**TG 12:0_36:4**

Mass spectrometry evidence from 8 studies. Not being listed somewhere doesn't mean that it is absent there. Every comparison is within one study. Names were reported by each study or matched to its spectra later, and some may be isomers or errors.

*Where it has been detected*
* blood plasma (Homo sapiens); 3 studies
* blood serum (Homo sapiens); 1 study
* umbilical cord blood plasma (Homo sapiens); 1 study
* MCF-7 cells (Homo sapiens); 1 study
* T-47D cells (Homo sapiens); 1 study
* bone marrow-derived macrophages (Mus musculus); 1 study
* white adipose tissue (Myotis lucifugus); 1 study

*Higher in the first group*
* bone marrow-derived macrophages from male C57BL/6J mice | acetylated LDL preload vs untreated | 2.2-fold (n=4)
* bone marrow-derived macrophages from male C57BL/6J mice | TLR2 ligand (48 h) vs untreated | 2.9-fold (n=4)
* bone marrow-derived macrophages from male C57BL/6J mice | TLR3 ligand (48 h) vs untreated | 1.8-fold (n=4)
* bone marrow-derived macrophages from male C57BL/6J mice | TLR4 ligand (48 h) vs untreated | 4.5-fold (n=4); this study has 6 more such comparisons
* bone marrow-derived macrophages differentiated in culture from C57BL/6J mice | TLR2 ligand (24 h) vs untreated | 1.5-fold (n=4)
* bone marrow-derived macrophages differentiated in culture from C57BL/6J mice | TLR9 ligand (24 h) vs untreated | 2-fold (n=4)
* bone marrow-derived macrophages differentiated in culture from C57BL/6J mice | TLR2 ligand (48 h) vs untreated | 2.3-fold (n=4)
* bone marrow-derived macrophages differentiated in culture from C57BL/6J mice | TLR4 ligand (48 h) vs untreated | 3.4-fold (n=4); this study has 2 more such comparisons
* human MCF-7 breast cancer cells | giredestrant (1 nM, 7 days) vs DMSO | 1.5-fold (n=4)
* human MCF-7 breast cancer cells | giredestrant plus palbociclib (7 days) vs DMSO | 2.2-fold (n=4)